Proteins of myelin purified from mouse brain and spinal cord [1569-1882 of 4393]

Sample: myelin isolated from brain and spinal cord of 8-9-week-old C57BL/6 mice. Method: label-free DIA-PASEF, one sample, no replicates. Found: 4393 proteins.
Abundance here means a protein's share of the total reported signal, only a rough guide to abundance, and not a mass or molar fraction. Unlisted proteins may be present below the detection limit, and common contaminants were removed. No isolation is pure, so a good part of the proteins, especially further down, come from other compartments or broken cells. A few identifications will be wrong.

| Gene | Name | Abundance (ppm) | Known location |
| --- | --- | --- | --- |
| Psmd3 | 26S proteasome non-ATPase regulatory subunit 3 | 93 |  |
| Timm23 | Mitochondrial import inner membrane translocase subunit Tim23 | 93 | mitochondrion |
| Psip1 | PC4 and SFRS1-interacting protein | 93 | nucleus |
| Tom1l2 | TOM1-like protein 2 | 93 |  |
| Fgb | Fibrinogen beta chain | 93 | secreted |
| L1cam | Neural cell adhesion molecule L1 | 93 | cell membrane and cell projection |
| Rock1 | Rho-associated protein kinase 1 | 93 | cytoplasm and cytoskeleton |
| Gabarapl2 | Gamma-aminobutyric acid receptor-associated protein-like 2 | 93 | cytoplasmic vesicle and autophagosome |
| Pik3ca | Phosphatidylinositol 4,5-bisphosphate 3-kinase catalytic subunit alpha isoform | 93 |  |
| Slc4a10 | Sodium-driven chloride bicarbonate exchanger | 93 | basolateral cell membrane and apical cell membrane |
| Nsdhl | Sterol-4-alpha-carboxylate 3-dehydrogenase, decarboxylating | 93 | endoplasmic reticulum and lipid droplet |
| Tmcc1 | Transmembrane and coiled-coil domains protein 1 | 93 | endoplasmic reticulum |
| Lypla1 | Acyl-protein thioesterase 1 | 92 | cytoplasm and cell membrane |
| Cnn3 | Calponin-3 | 92 |  |
| Acaa2 | 3-ketoacyl-CoA thiolase, mitochondrial | 92 | mitochondrion |
| Cars2 | Probable cysteine--tRNA ligase, mitochondrial | 92 | mitochondrion |
| Tmt1a | Methyltransferase like 7A1 | 92 |  |
| Lamtor1 | Ragulator complex protein LAMTOR1 | 92 | lysosome and late endosome membrane |
| Farp1 | FERM, ARHGEF and pleckstrin domain-containing protein 1 | 92 | cell membrane and synapse |
| Nit2 | Omega-amidase NIT2 | 92 | cytoplasm |
| RTRAF | RNA transcription, translation and transport factor protein | 92 | nucleus and cytoplasm |
| Ptges2 | Prostaglandin E synthase 2 | 92 | Golgi and nucleus |
| Txnl1 | Thioredoxin-like protein 1 | 92 | cytoplasm and nucleus |
| Fam131b | Protein FAM131B | 92 |  |
| Abhd6 | Monoacylglycerol lipase ABHD6 | 92 | late endosome membrane and lysosome |
| Cyb5a | Cytochrome b5 | 92 | endoplasmic reticulum and microsome membrane |
| Cpd | Carboxypeptidase D | 92 | cell membrane |
| Crat | Carnitine O-acetyltransferase | 92 | endoplasmic reticulum and peroxisome |
| Gucy1b1 | Guanylate cyclase soluble subunit beta-1 | 92 | cytoplasm |
| Pgm2l1 | Glucose 1,6-bisphosphate synthase | 91 | cytoplasm and cytosol |
| Dag1 | Dystroglycan 1 | 91 | secreted and extracellular space |
| Rpl37a | Large ribosomal subunit protein eL43 | 91 | cytoplasm |
| Actr2 | Actin-related protein 2 | 91 | cytoplasm and cytoskeleton |
| Nap1l4 | Nucleosome assembly protein 1-like 4 | 91 | nucleus and cytoplasm |
| Pccb | Propionyl-CoA carboxylase beta chain, mitochondrial | 91 | mitochondrion |
| Cacnb4 | Voltage-dependent L-type calcium channel subunit beta-4 | 91 |  |
| Pld1 | Phospholipase D1 | 91 | cytoplasm and perinuclear region |
| Eif3g | Eukaryotic translation initiation factor 3 subunit G | 91 | cytoplasm and nucleus |
| Dip2c | Disco interacting protein 2 homolog C | 90 |  |
| Cops2 | COP9 signalosome complex subunit 2 | 90 | cytoplasm and nucleus |
| Pdk2 | [Pyruvate dehydrogenase (acetyl-transferring)] kinase isozyme 2, mitochondrial | 90 | mitochondrion |
| Wdr48 | WD repeat-containing protein 48 | 90 | nucleus and cytoplasm |
| Slc44a2 | Choline transporter-like protein 2 | 90 | cell membrane and mitochondrion |
| Usp46 | Ubiquitin carboxyl-terminal hydrolase 46 | 90 | cytoplasm |
| Sec23a | Protein transport protein Sec23A | 90 | cytoplasmic vesicle and copii-coated vesicle membrane |
| Lrrc8d | Volume-regulated anion channel subunit LRRC8D | 90 | cell membrane and endoplasmic reticulum |
| Dgkz | Diacylglycerol kinase zeta | 90 | nucleus and cytoplasm |
| Eif6 | Eukaryotic translation initiation factor 6 | 90 | cytoplasm and nucleus |
| Inpp1 | Inositol polyphosphate 1-phosphatase | 90 |  |
| Sub1 | Activated RNA polymerase II transcriptional coactivator p15 | 90 | nucleus |
| Dbt | Lipoamide acyltransferase component of branched-chain alpha-keto acid dehydrogenase complex, mitochondrial | 89 | mitochondrion |
| Aldh18a1 | Delta-1-pyrroline-5-carboxylate synthase | 89 | mitochondrion |
| Rad23b | UV excision repair protein RAD23 homolog B | 89 | nucleus and cytoplasm |
| Lamp1 | Lysosome-associated membrane glycoprotein 1 | 89 | lysosome and endosome membrane |
| Acsl4 | Long-chain-fatty-acid--CoA ligase 4 | 89 | mitochondrion and peroxisome |
| Pdcd5 | Programmed cell death protein 5 | 89 |  |
| Emb | Embigin | 89 | cell membrane and synapse |
| Dgke | Diacylglycerol kinase epsilon | 89 | membrane and cytoplasm |
| Fkbp4 | Peptidyl-prolyl cis-trans isomerase FKBP4 | 89 | cytoplasm and cytosol |
| Slmap | Sarcolemmal membrane-associated protein | 89 | cell membrane and sarcolemma |
| Ubxn1 | UBX domain-containing protein 1 | 89 | cytoplasm |
| Agap1 | Arf-GAP with GTPase, ANK repeat and PH domain-containing protein 1 | 89 | cytoplasm |
| Arhgef11 | Rho guanine nucleotide exchange factor 11 | 89 |  |
| Otud7b | OTU domain-containing protein 7B | 89 | cytoplasm and nucleus |
| Ermp1 | Endoplasmic reticulum metallopeptidase 1 | 89 | endoplasmic reticulum |
| Hars1 | Histidine--tRNA ligase, cytoplasmic | 88 | cytoplasm |
| Cttn | Src substrate cortactin | 88 | cytoplasm and cytoskeleton |
| Emc1 | ER membrane protein complex subunit 1 | 88 | endoplasmic reticulum |
| Ctsd | Cathepsin D | 88 | lysosome and melanosome |
| Ubxn6 | UBX domain-containing protein 6 | 88 | cytoplasm and cytosol |
| Snx3 | Sorting nexin-3 | 88 | early endosome and cytoplasmic vesicle |
| Txnrd2 | Thioredoxin reductase 2, mitochondrial | 88 | mitochondrion |
| Prkar2b | cAMP-dependent protein kinase type II-beta regulatory subunit | 88 | cytoplasm and cell membrane |
| Psma1 | Proteasome subunit alpha type-1 | 88 | cytoplasm and nucleus |
| Bmpr1a | Bone morphogenetic protein receptor type-1A | 88 | cell membrane and cell surface |
| Ttyh2 | Protein tweety homolog 2 | 87 | cell membrane |
| Slc4a3 | Anion exchange protein 3 | 87 | cell membrane |
| Hagh | Hydroxyacylglutathione hydrolase, mitochondrial | 87 | mitochondrion and cytoplasm |
| Eif4a2 | Eukaryotic initiation factor 4A-II | 87 |  |
| Mtch1 | Mitochondrial carrier homolog 1 | 87 | mitochondrion |
| Xdh | Xanthine dehydrogenase/oxidase | 87 | cytoplasm and peroxisome |
| Psma6 | Proteasome subunit alpha type-6 | 87 | cytoplasm and nucleus |
| Rheb | GTP-binding protein Rheb | 87 | endomembrane system and lysosome |
| Apmap | Adipocyte plasma membrane-associated protein | 87 | membrane |
| Gcdh | Glutaryl-CoA dehydrogenase, mitochondrial | 87 | mitochondrion |
| Tbcb | Tubulin-folding cofactor B | 87 | cytoplasm and cytoskeleton |
| Sparc | SPARC | 87 | secreted and extracellular space |
| Sumo2 | Small ubiquitin-related modifier 2 | 87 | nucleus and pml body |
| Flnb | Filamin-B | 87 | cytoplasm and cell cortex |
| Snx2 | Sorting nexin-2 | 87 | early endosome membrane and cell projection |
| Glrx3 | Glutaredoxin-3 | 87 | cytoplasm and cytosol |
| Gjc2 | Gap junction gamma-2 protein | 86 | cell membrane and cell junction |
| Syne1 | Nesprin-1 | 86 | nucleus and cytoplasm |
| Dock5 | Dedicator of cytokinesis protein 5 | 86 | cytoplasm and cell membrane |
| Tmcc3 | Transmembrane and coiled-coil domain protein 3 | 86 | endoplasmic reticulum |
| Arhgap39 | Rho GTPase-activating protein 39 | 86 | nucleus |
| Vps53 | Vacuolar protein sorting-associated protein 53 homolog | 86 | Golgi and endosome membrane |
| Eif3j1/Eif3j2 | Eukaryotic translation initiation factor 3 subunit J-A | 86 | cytoplasm |
| Slc25a46 | Mitochondrial outer membrane protein SLC25A46 | 86 | mitochondrion |
| Lrpprc | Leucine-rich PPR motif-containing protein, mitochondrial | 86 | mitochondrion and nucleus |
| Rab39b | Ras-related protein Rab-39B | 86 | cell membrane and cytoplasmic vesicle membrane |
| Ivd | Isovaleryl-CoA dehydrogenase, mitochondrial | 86 | mitochondrion |
| Prkag1 | 5'-AMP-activated protein kinase subunit gamma-1 | 86 |  |
| Rpl23 | Large ribosomal subunit protein uL14 | 85 | cytoplasm |
| Gprc5b | G-protein coupled receptor family C group 5 member B | 85 | cell membrane and cytoplasmic vesicle membrane |
| Vmp1 | Vacuole membrane protein 1 | 85 | endoplasmic reticulum and cell membrane |
| Clybl | Citramalyl-CoA lyase, mitochondrial | 85 | mitochondrion |
| G3bp1 | Ras GTPase-activating protein-binding protein 1 | 85 | cytoplasm and cytosol |
| Grm3 | Metabotropic glutamate receptor 3 | 85 | cell membrane |
| Serinc1 | Serine incorporator 1 | 85 | endoplasmic reticulum |
| Itfg1 | T-cell immunomodulatory protein | 85 | secreted and membrane |
| Mccc1 | Methylcrotonoyl-CoA carboxylase subunit alpha, mitochondrial | 85 | mitochondrion |
| Clu | Clusterin | 85 | secreted and nucleus |
| Mrps27 | Small ribosomal subunit protein mS27 | 85 | cytoplasm and mitochondrion |
| Arpc1a | Actin-related protein 2/3 complex subunit 1A | 84 | cytoplasm and cytoskeleton |
| Fgg | Fibrinogen gamma chain | 84 | secreted |
| Rasgrf1 | Ras-specific guanine nucleotide-releasing factor 1 | 84 |  |
| Npc2 | NPC intracellular cholesterol transporter 2 | 84 | secreted and endoplasmic reticulum |
| Tceal5 | Transcription elongation factor A protein-like 5 | 84 | nucleus |
| Epb41 | Protein 4.1 | 84 | nucleus and cytoplasm |
| Pdxp | Chronophin | 84 | cytoplasm and cytosol |
| Gcsh | Glycine cleavage system H protein, mitochondrial | 84 | mitochondrion |
| Rpl38 | Large ribosomal subunit protein eL38 | 84 | cytoplasm |
| Susd2 | Sushi domain-containing protein 2 | 84 | cell membrane |
| Tmem151a | Transmembrane protein 151A | 84 | endoplasmic reticulum and cell projection |
| Aco1 | Cytoplasmic aconitate hydratase | 84 | cytoplasm and cytosol |
| Gria2 | Glutamate receptor 2 | 84 | cell membrane and postsynaptic cell membrane |
| Mecp2 | Methyl-CpG-binding protein 2 | 84 | nucleus |
| C2cd2l | Phospholipid transfer protein C2CD2L | 83 | endoplasmic reticulum and cell membrane |
| Pdia6 | Protein disulfide-isomerase A6 | 83 | endoplasmic reticulum and cell membrane |
| Hsdl1 | Inactive hydroxysteroid dehydrogenase-like protein 1 | 83 | mitochondrion |
| Anp32a | Acidic leucine-rich nuclear phosphoprotein 32 family member A | 83 | nucleus and cytoplasm |
| Tomm22 | Mitochondrial import receptor subunit TOM22 homolog | 83 | mitochondrion |
| Exoc3 | Exocyst complex component 3 | 83 | cytoplasm and perinuclear region |
| Gabrb2 | Gamma-aminobutyric acid receptor subunit beta-2 | 83 | postsynaptic cell membrane and cell membrane |
| Aaas | Aladin | 83 | nucleus and nuclear pore complex |
| Qki | KH domain-containing RNA-binding protein QKI | 83 | cytoplasm and nucleus |
| Niban2 | Protein Niban 2 | 83 | cytoplasm and cytosol |
| Ugt8 | 2-hydroxyacylsphingosine 1-beta-galactosyltransferase | 83 | membrane and endoplasmic reticulum |
| Pak2 | Serine/threonine-protein kinase PAK 2 | 83 | cytoplasm and nucleus |
| Ndufaf3 | NADH dehydrogenase [ubiquinone] 1 alpha subcomplex assembly factor 3 | 83 | nucleus and mitochondrion |
| Scn2a | Sodium channel protein type 2 subunit alpha | 83 | cell membrane |
| Cers2 | Ceramide synthase 2 | 83 | endoplasmic reticulum |
| Brsk1 | Serine/threonine-protein kinase BRSK1 | 83 | cytoplasm and nucleus |
| Sugt1 | Protein SGT1 homolog | 83 | cytoplasm and nucleus |
| Tsg101 | Tumor susceptibility gene 101 protein | 82 | cytoplasm and early endosome membrane |
| Ola1 | Obg-like ATPase 1 | 82 | cytoplasm and nucleus |
| Lrtm2 | Leucine-rich repeat and transmembrane domain-containing protein 2 | 82 | membrane |
| Nop56 | Nucleolar protein 56 | 82 | nucleus and nucleolus |
| Dnajc27 | DnaJ homolog subfamily C member 27 | 82 | nucleus |
| Gstm5 | Glutathione S-transferase Mu 5 | 82 | cytoplasm |
| Arfgef2 | Brefeldin A-inhibited guanine nucleotide-exchange protein 2 | 82 | cytoplasm and membrane |
| Dtd1 | D-aminoacyl-tRNA deacylase 1 | 82 | nucleus and cytoplasm |
| Cndp2 | Cytosolic non-specific dipeptidase | 82 | cytoplasm |
| Tgm2 | Protein-glutamine gamma-glutamyltransferase 2 | 82 | cytoplasm and cytosol |
| Mtap | S-methyl-5'-thioadenosine phosphorylase | 82 | cytoplasm and nucleus |
| Cpt2 | Carnitine O-palmitoyltransferase 2, mitochondrial | 82 | mitochondrion |
| Agfg1 | Arf-GAP domain and FG repeat-containing protein 1 | 82 | nucleus and cytoplasmic vesicle |
| Ak4 | Adenylate kinase 4, mitochondrial | 82 | mitochondrion |
| Hbs1l | HBS1-like protein | 82 | cytoplasm |
| Gak | Cyclin-G-associated kinase | 81 | cytoplasm and perinuclear region |
| Ppm1a | Protein phosphatase 1A | 81 | nucleus and cytoplasm |
| Ddb1 | DNA damage-binding protein 1 | 81 | cytoplasm and nucleus |
| Apeh | Acylamino-acid-releasing enzyme | 81 | cytoplasm |
| Acadm | Medium-chain specific acyl-CoA dehydrogenase, mitochondrial | 81 | mitochondrion |
| Plpp3 | Phospholipid phosphatase 3 | 81 | cell membrane and basolateral cell membrane |
| Ecpas | Proteasome adapter and scaffold protein ECM29 | 81 | endoplasmic reticulum and endosome |
| Mat2b | Methionine adenosyltransferase 2 subunit beta | 81 |  |
| Slc25a20 | Mitochondrial carnitine/acylcarnitine carrier protein | 81 | mitochondrion |
| Wdr44 | WD repeat-containing protein 44 | 81 | cytoplasm and cytosol |
| Ybx1 | Y-box-binding protein 1 | 81 | cytoplasm and nucleus |
| Idi1 | Isopentenyl-diphosphate Delta-isomerase 1 | 81 | peroxisome |
| Tecpr1 | Tectonin beta-propeller repeat-containing protein 1 | 81 | cytoplasmic vesicle and autophagosome membrane |
| Dock7 | Dedicator of cytokinesis protein 7 | 81 | cell projection and axon |
| Mif | Macrophage migration inhibitory factor | 81 | secreted and cytoplasm |
| Rab12 | Ras-related protein Rab-12 | 81 | recycling endosome membrane and lysosome |
| Vps13c | Intermembrane lipid transfer protein VPS13C | 80 | mitochondrion and lipid droplet |
| Ptpn23 | Tyrosine-protein phosphatase non-receptor type 23 | 80 | nucleus and cytoplasm |
| Psma3 | Proteasome subunit alpha type-3 | 80 | cytoplasm and nucleus |
| Ap1g1 | AP-1 complex subunit gamma-1 | 80 | Golgi and cytoplasmic vesicle |
| Strn4 | Striatin-4 | 80 | cytoplasm and membrane |
| Park7 | Parkinson disease protein 7 homolog | 80 | cell membrane and cytoplasm |
| Serinc5 | Serine incorporator 5 | 80 | cell membrane |
| Pdcd10 | Programmed cell death protein 10 | 80 | cytoplasm and Golgi |
| Cltb | Clathrin light chain B | 80 | cytoplasmic vesicle membrane and membrane |
| Ddost | Dolichyl-diphosphooligosaccharide--protein glycosyltransferase 48 kDa subunit | 80 | endoplasmic reticulum |
| Setd7 | Histone-lysine N-methyltransferase SETD7 | 80 | nucleus and chromosome |
| Mtm1 | Myotubularin | 80 | cytoplasm and cell membrane |
| Snap29 | Synaptosomal-associated protein 29 | 79 | cytoplasm and Golgi |
| Nfu1 | NFU1 iron-sulfur cluster scaffold homolog, mitochondrial | 79 | mitochondrion and cytoplasm |
| Mark2 | Serine/threonine-protein kinase MARK2 | 79 | cell membrane and lateral cell membrane |
| Lemd2 | LEM domain-containing protein 2 | 79 | nucleus and cytoplasm |
| Cdc42bpb | Serine/threonine-protein kinase MRCK beta | 79 | cytoplasm and cell membrane |
| Khdrbs1 | KH domain-containing, RNA-binding, signal transduction-associated protein 1 | 79 | nucleus and cytoplasm |
| Prickle2 | Prickle-like protein 2 | 79 | nucleus |
| Grid2ip | Delphilin | 79 | postsynaptic cell membrane and cell projection |
| Impdh2 | Inosine-5'-monophosphate dehydrogenase 2 | 79 | cytoplasm and nucleus |
| Fntb | Protein farnesyltransferase subunit beta | 79 |  |
| Tbcd | Tubulin-specific chaperone D | 79 | cell junction and tight junction |
| Purb | Transcriptional regulator protein Pur-beta | 79 | nucleus |
| Cpne4 | Copine-4 | 79 |  |
| Stmn2 | Stathmin-2 | 79 | cytoplasm and perinuclear region |
| Svop | Synaptic vesicle 2-related protein | 79 | cytoplasmic vesicle and secretory vesicle |
| 2310061I04Rik | RIKEN cDNA 2310061I04 gene | 79 |  |
| Coq8a | Atypical kinase COQ8A, mitochondrial | 79 | mitochondrion |
| Ablim1 | Actin-binding LIM protein 1 | 79 | cytoplasm and cytoskeleton |
| Ablim2 | Actin-binding LIM protein 2 | 79 | cytoplasm |
| Rps5 | Small ribosomal subunit protein uS7 | 78 | cytoplasm and nucleus |
| Nt5c2 | Cytosolic purine 5'-nucleotidase | 78 | cytoplasm and cytosol |
| Eif4b | Eukaryotic translation initiation factor 4B | 78 |  |
| Adk | Adenosine kinase | 78 | nucleus and cytoplasm |
| Me2 | NAD-dependent malic enzyme, mitochondrial | 78 | mitochondrion |
| Rps6kc1 | Ribosomal protein S6 kinase delta-1 | 78 | cytoplasm and membrane |
| Gstk1 | Glutathione S-transferase kappa 1 | 78 | mitochondrion |
| Coro1a | Coronin-1A | 78 | cytoplasm and cytoskeleton |
| Pcyt2 | Ethanolamine-phosphate cytidylyltransferase | 78 |  |
| Wasf1 | Actin-binding protein WASF1 | 78 | cytoplasm and cytoskeleton |
| Tpgs1 | Tubulin polyglutamylase complex subunit 1 | 78 | cytoplasm and cytoskeleton |
| Gpr158 | Metabotropic glycine receptor | 78 | cell membrane and postsynaptic cell membrane |
| Abce1 | ATP-binding cassette sub-family E member 1 | 78 | cytoplasm and mitochondrion |
| Tardbp | TAR DNA-binding protein 43 | 78 | nucleus and cytoplasm |
| Apbb1 | Amyloid beta precursor protein binding family B member 1 | 78 | cell membrane and cytoplasm |
| Tns1 | Tensin-1 | 78 | cell surface and cell junction |
| Kctd4 | BTB/POZ domain-containing protein KCTD4 | 78 |  |
| Psmd9 | 26S proteasome non-ATPase regulatory subunit 9 | 78 |  |
| Vps16 | Vacuolar protein sorting-associated protein 16 homolog | 78 | late endosome membrane and lysosome |
| Nek9 | Serine/threonine-protein kinase Nek9 | 78 | cytoplasm and nucleus |
| Kcnc1 | Voltage-gated potassium channel KCNC1 | 77 | cell membrane and cell projection |
| Rpl18a | Large ribosomal subunit protein eL20 | 77 | cytoplasm |
| Acad8 | Isobutyryl-CoA dehydrogenase, mitochondrial | 77 | mitochondrion |
| Map2k1 | Dual specificity mitogen-activated protein kinase kinase 1 | 77 | cytoplasm and cytoskeleton |
| Elavl3 | ELAV-like protein 3 | 77 |  |
| Cul3 | Cullin-3 | 77 | nucleus and Golgi |
| Arsb | Arylsulfatase B | 77 | lysosome and cell surface |
| Rpl24 | Large ribosomal subunit protein eL24 | 77 | cytoplasm |
| Fam114a2 | Protein FAM114A2 | 77 |  |
| Chmp7 | Charged multivesicular body protein 7 | 77 | cytoplasm and nucleus |
| Lin7c | Protein lin-7 homolog C | 77 | cell membrane and basolateral cell membrane |
| Scrn3 | Secernin-3 | 76 |  |
| Rab22a | Ras-related protein Rab-22A | 76 | endosome membrane and cell membrane |
| Cr1l | Complement component receptor 1-like protein | 76 | membrane |
| Relch | RAB11-binding protein RELCH | 76 | recycling endosome and Golgi |
| Yars2 | Tyrosine--tRNA ligase, mitochondrial | 76 | mitochondrion |
| Psmd6 | 26S proteasome non-ATPase regulatory subunit 6 | 76 |  |
| Sarm1 | NAD(+) hydrolase SARM1 | 76 | cytoplasm and cell projection |
| Spryd4 | SPRY domain-containing protein 4 | 76 |  |
| Acp1 | Low molecular weight phosphotyrosine protein phosphatase | 76 | cytoplasm |
| Lmod1 | Leiomodin-1 | 76 | cytoplasm and myofibril |
| Arhgef12 | Rho guanine nucleotide exchange factor 12 | 76 | cytoplasm and membrane |
| Pdap1 | 28 kDa heat- and acid-stable phosphoprotein | 76 |  |
| Appl1 | DCC-interacting protein 13-alpha | 76 | early endosome membrane and nucleus |
| Ppfibp2 | Liprin-beta-2 | 76 |  |
| Wdr7 | WD repeat-containing protein 7 | 76 |  |
| Sec61b | Protein transport protein Sec61 subunit beta | 76 | endoplasmic reticulum |
| Ggt1 | Glutathione hydrolase 1 proenzyme | 76 | cell membrane |
| Q3UE31 | Uncharacterized protein KIAA0930 homolog | 76 |  |
| Hdgf | Hepatoma-derived growth factor | 76 | nucleus and cytoplasm |
| Rpl10 | Large ribosomal subunit protein uL16 | 76 | cytoplasm |
| Gstz1 | Maleylacetoacetate isomerase | 76 | cytoplasm |
| Sec62 | Translocation protein SEC62 | 75 | endoplasmic reticulum |
| Gna12 | Guanine nucleotide-binding protein subunit alpha-12 | 75 | cell membrane and lateral cell membrane |
| Aldh4a1 | Delta-1-pyrroline-5-carboxylate dehydrogenase, mitochondrial | 75 | mitochondrion |
| Prpsap2 | Phosphoribosyl pyrophosphate synthase-associated protein 2 | 75 |  |
| Nipsnap3b | Protein NipSnap homolog 3B | 75 | cytoplasm and cytosol |
| Hnrnpa3 | Heterogeneous nuclear ribonucleoprotein A3 | 75 | nucleus |
| Gstm7 | Glutathione S-transferase Mu 7 | 75 | cytoplasm |
| Tsnax | Translin-associated protein X | 75 | cytoplasm and perinuclear region |
| Enpp2 | Autotaxin | 75 | secreted |
| Prep | Prolyl endopeptidase | 75 | cytoplasm |
| S100a13 | Protein S100-A13 | 75 | cytoplasm and secreted |
| Srgap2 | SLIT-ROBO Rho GTPase-activating protein 2 | 74 | cell membrane and cell projection |
| Gart | Trifunctional purine biosynthetic protein adenosine-3 | 74 |  |
| Atg3 | Ubiquitin-like-conjugating enzyme ATG3 | 74 | cytoplasm |
| Acyp2 | Acylphosphatase-2 | 74 |  |
| Ncstn | Nicastrin | 74 | membrane and cytoplasmic vesicle membrane |
| Tpbg | Trophoblast glycoprotein | 74 | cell membrane |
| Tfg | TFG protein | 74 |  |
| Uba3 | NEDD8-activating enzyme E1 catalytic subunit | 74 |  |
| Dnajb4 | DnaJ homolog subfamily B member 4 | 74 | cytoplasm and cell membrane |
| Hip1r | Huntingtin-interacting protein 1-related protein | 74 | cytoplasm and perinuclear region |
| Snx30 | Sorting nexin-30 | 74 | early endosome membrane |
| Psen1 | Presenilin-1 | 74 | endoplasmic reticulum and Golgi |
| Ndufaf4 | NADH dehydrogenase [ubiquinone] 1 alpha subcomplex assembly factor 4 | 74 | mitochondrion and membrane |
| Adcy5 | Adenylate cyclase type 5 | 74 | cell membrane and cell projection |
| Stim1 | Stromal interaction molecule 1 | 73 | cell membrane and endoplasmic reticulum |
| Nherf1 | Na(+)/H(+) exchange regulatory cofactor NHE-RF1 | 73 | cytoplasm and apical cell membrane |
| Dmtn | Dematin | 73 | cytoplasm and cytosol |
| Dnajb11 | DnaJ homolog subfamily B member 11 | 73 | endoplasmic reticulum |
| Ccdc22 | Coiled-coil domain-containing protein 22 | 73 | endosome and cytoplasm |
| Nt5c3a | Cytosolic 5'-nucleotidase 3A | 73 | cytoplasm |
| Rps12 | Small ribosomal subunit protein eS12 | 73 | nucleus and nucleolus |
| Myo1c | Unconventional myosin-Ic | 73 | cytoplasm and nucleus |
| Pgs1 | CDP-diacylglycerol--glycerol-3-phosphate 3-phosphatidyltransferase, mitochondrial | 73 | mitochondrion |
| Abr | Active breakpoint cluster region-related protein | 73 | cell projection and dendritic spine |
| Efhd1 | EF-hand domain-containing protein D1 | 73 | mitochondrion |
| Tprn | Taperin | 73 | cell projection and stereocilium |
| Fn1 | Fibronectin | 73 | secreted and extracellular space |
| Tapt1 | Transmembrane anterior posterior transformation protein 1 | 73 | cytoplasm and cytoskeleton |
| Ephx1 | Epoxide hydrolase 1 | 73 | microsome membrane and endoplasmic reticulum |
| Pak1 | Serine/threonine-protein kinase PAK 1 | 73 | cytoplasm and cell junction |
| Tom1 | Target of Myb1 membrane trafficking protein | 73 | cytoplasm and endosome membrane |
| Jak1 | Tyrosine-protein kinase JAK1 | 73 | endomembrane system |
| Atp6ap2 | Renin receptor | 73 | endoplasmic reticulum and lysosome |
| Nbea | Neurobeachin | 73 | membrane and endomembrane system |
| Hnrnpm | Heterogeneous nuclear ribonucleoprotein M | 73 | nucleus |
| Exoc1 | Exocyst complex component 1 | 73 | midbody and midbody ring |
| Arpc5 | Actin-related protein 2/3 complex subunit 5 | 73 | cytoplasm and cytoskeleton |
| Itih4 | Inter alpha-trypsin inhibitor, heavy chain 4 | 73 | secreted |
| Fez1 | Fasciculation and elongation protein zeta-1 | 73 | cytoplasm and cytoskeleton |
| Syn3 | Synapsin-3 | 72 | cytoplasmic vesicle and secretory vesicle |
| Clpp | ATP-dependent Clp protease proteolytic subunit, mitochondrial | 72 | mitochondrion |
| Gfm1 | Elongation factor G, mitochondrial | 72 | mitochondrion |
| Dclk2 | Serine/threonine-protein kinase DCLK2 | 72 | cytoplasm and cytoskeleton |
| Vps39 | Vam6/Vps39-like protein | 72 | cytoplasm and lysosome |